# Parvg Gamma-parvin, Mus musculus [Q9ERD8]

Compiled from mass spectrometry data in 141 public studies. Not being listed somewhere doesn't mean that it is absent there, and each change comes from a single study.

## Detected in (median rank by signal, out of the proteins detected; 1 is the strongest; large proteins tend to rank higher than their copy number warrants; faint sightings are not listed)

* Hoxb8-derived neutrophils	rank 480 of 3900 (1 study)
* bone marrow neutrophils	rank 600 of 4000 (3 studies, 490 to 630)
* AML cells	rank 780 of 5600 (1 study)
* spinal cord macrophages	rank 1100 of 8400 (1 study)
* forearm bone	rank 960 of 6400 (1 study)
* microglia	rank 990 of 6100 (8 studies, middle half 950 to 1700)
* hematopoietic progenitor cells	rank 1100 of 6600 (1 study)
* femur	rank 1100 of 6200 (1 study)
* mast cells	rank 1200 of 6600 (1 study)
* blood progenitor cells	rank 1400 of 8300 (1 study)
* pelvis	rank 1200 of 6100 (1 study)
* leukemia stem cells	rank 1200 of 6100 (2 studies, 1100 to 1400)
* activated splenocytes	rank 1200 of 5000 (1 study)
* lung neutrophils	rank 1100 of 4000 (2 studies, 370 to 1700)
* bone marrow-derived dendritic cells	rank 970 of 3200 (1 study)
* calvaria	rank 1200 of 4600 (1 study)
* γδT17 cells	rank 1400 of 6100 (1 study)
* CD4+ T cells	rank 1600 of 7100 (7 studies, 1100 to 3100)
* bone marrow	rank 1300 of 4400 (4 studies, 1000 to 1600)
* activated B cells	rank 1700 of 7800 (2 studies, 1300 to 2200)
* hematopoietic stem cells	rank 1400 of 5100 (2 studies, 890 to 2000)
* T-cell blasts	rank 1300 of 4100 (1 study)
* Hoxb8 progenitor cells	rank 1400 of 4800 (1 study)
* Ba/F3 cells	rank 1500 of 4900 (3 studies, 1100 to 1800)
* Th2 cells	rank 1800 of 7200 (2 studies, 790 to 2900)
* bone marrow monocytes	rank 1400 of 4100 (1 study)
* CD8+ T cells	rank 1900 of 6600 (13 studies, middle half 1400 to 2000)
* synovial fluid	rank 1000 of 2000 (1 study)
* immortalized bone marrow-derived macrophages	rank 1700 of 5100 (3 studies, 1100 to 3100)
* naive CD8+ T cells	rank 1600 of 4700 (2 studies, 1500 to 1800)
* N9 microglia	rank 2000 of 6300 (1 study)
* kidney abscess (Mus musculus with Staphylococcus aureus)	rank 1100 of 2100 (1 study)
* alveolar macrophages	rank 1600 of 4000 (1 study)
* spleen T cells	rank 1500 of 3300 (1 study)
* pre-B cells	rank 1400 of 3000 (2 studies, 1300 to 1500)
* B cells	rank 2100 of 6800 (2 studies, 1600 to 2600)
* bone marrow-derived macrophages	rank 2000 of 6200 (8 studies, middle half 1700 to 2700)
* thymus	rank 2300 of 7800 (3 studies, 2100 to 2400)
* MutuDC cells	rank 2100 of 6400 (1 study)
* preMegE bone marrow progenitors	rank 1700 of 4200 (1 study)
* fetal liver HSPCs	rank 1600 of 3800 (1 study)
* preCFU-E bone marrow progenitors	rank 1800 of 4400 (1 study)
* splenic red pulp macrophages	rank 2200 of 6400 (1 study)
* preosteoclasts	rank 2000 of 5600 (1 study)
* Hoxb8-derived macrophages	rank 1800 of 4300 (1 study)
* activated T cells	rank 1300 of 2300 (1 study)
* blood myeloid cells	rank 2100 of 6000 (1 study)
* blood basophils	rank 1700 of 3700 (1 study)
* cytotoxic T cells	rank 2300 of 6600 (5 studies, 1500 to 2400)
* RAW264.7 cells	rank 2100 of 5300 (3 studies, 1700 to 3100)
* peritoneal mast cells	rank 2000 of 4700 (1 study)
* IMG microglial cells	rank 2600 of 7700 (2 studies, 2400 to 2700)
* cultured microglia	rank 2500 of 7000 (1 study)
* lymph node T cells	rank 2500 of 7000 (1 study)
* spleen	rank 2500 of 6600 (11 studies, middle half 2200 to 3200)
* spleen B cells	rank 2300 of 5900 (2 studies, 2000 to 2700)
* bone marrow pro/pre-B cells	rank 2000 of 4200 (1 study)
* T cells	rank 2400 of 6100 (3 studies, 1500 to 2900)
* lineage-negative bone marrow cells	rank 2000 of 4000 (1 study)
* marginal zone B cells	rank 2200 of 4900 (1 study)
* splenic marginal zone B cells	rank 2200 of 4900 (1 study)
* liver-recruited macrophages	rank 2200 of 4600 (1 study)
* colon	rank 2800 of 7500 (1 study)
* natural killer cells	rank 2300 of 4600 (1 study)
* cortical GFP-negative cells	rank 2100 of 3900 (2 studies)
* activated CD4+ T cells	rank 2400 of 4600 (2 studies)
* naive CD4+ T cells	rank 2200 of 3500 (4 studies, 960 to 2900)
* peritoneal exudate cells	rank 2600 of 4700 (1 study)
* bone marrow inflammatory monocytes	rank 3200 of 6700 (1 study)
* BV-2 cells	rank 3400 of 7100 (2 studies)
* BMA3.1A7 cells	rank 3100 of 5500 (1 study)
* immortalized macrophages	rank 3200 of 4900 (1 study)
* forebrain	rank 4200 of 7600 (1 study)
* hippocampus	rank 4000 of 6800 (1 study)
* cortex	rank 4100 of 6700 (1 study)
* J774A.1 cells	rank 3900 of 5900 (1 study)
* lung	rank 4500 of 7700 (4 studies, 2000 to 6700)
* ileum	rank 4200 of 6100 (1 study)

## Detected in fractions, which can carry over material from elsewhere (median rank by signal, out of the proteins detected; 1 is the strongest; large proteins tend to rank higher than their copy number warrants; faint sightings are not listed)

* bone marrow neutrophils, neutrophil extracellular traps	rank 320 of 4600 (1 study)
* bone marrow neutrophils, neutrophil extracellular traps (Mus musculus with SFTS virus)	rank 430 of 4200 (1 study)
* bone marrow, cytoplasm	rank 830 of 7300 (1 study)
* bone marrow, membranes	rank 1200 of 8500 (1 study)
* T-cell blasts, T-cell immunological synaptosomes	rank 770 of 3300 (1 study)

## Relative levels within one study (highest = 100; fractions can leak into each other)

* microglia 100, cultured microglia 47, BV-2 cells 25
* bone marrow 100, spleen 54, lung 14

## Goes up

* activated vs naive — primary B cells from mouse lymph nodes — 1.5-fold (n=3)
* treated vs untreated — distal colon of mice — 4.4-fold (n=8)
* day 4 neutrophils vs day 0 progenitors, control cells — neutrophils differentiated from mouse Hoxb8 cells for 4 days vs mouse Hoxb8 cell-derived progenitors, before differentiation — 4.4-fold (n=3)
* CDAHFD vs regular chow — liver of mice — 3.4-fold (n=6)
* treated vs untreated — proximal colon of mice — 2.9-fold (n=8)
* Pkp2 conditional knockout vs control — right ventricle of mice — 1.4-fold (n=5)
* imiquimod with vehicle gel vs vehicle gel only — back skin of adult mice — quantified only in IMQ + vehicle (n=6)
* 4 weeks vs 1 week of age — spleen of C57BL/6J mice — 1.7-fold (n=10)

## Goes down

* CpG vs mock — MutuDC dendritic cell line from mouse — 1.6-fold (n=3)
* cold (5 °C) vs thermoneutral (30 °C), 3 weeks — subcutaneous white adipose tissue of male C57BL/6J mice — 3.7-fold (n=5)

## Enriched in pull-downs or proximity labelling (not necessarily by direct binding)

* HA-IKZF1 wild-type pull-down vs control cells pull-down — anti-HA pull-downs from mouse B3 pre-B cells — 14-fold (n=3)

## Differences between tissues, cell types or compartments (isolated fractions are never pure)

* FnBPA5-positive vs FnBPA5-negative regions — Salmonella-infected cecal mucosa of adult C57BL/6 mice, laser-capture microdissected, day 3 after infection — quantified only in FnBPA5 positive (n=4)
* abscess vs cortex, 4 days post infection — Mus musculus — quantified only in Abscess 4 dpi (n=3)
* TIS vs parental cell lysate — Mus musculus T-cell blasts — 3.1-fold higher (n=3)
* exosomes vs parental cell lysate — Mus musculus T-cell blasts — 1.5-fold higher (n=3)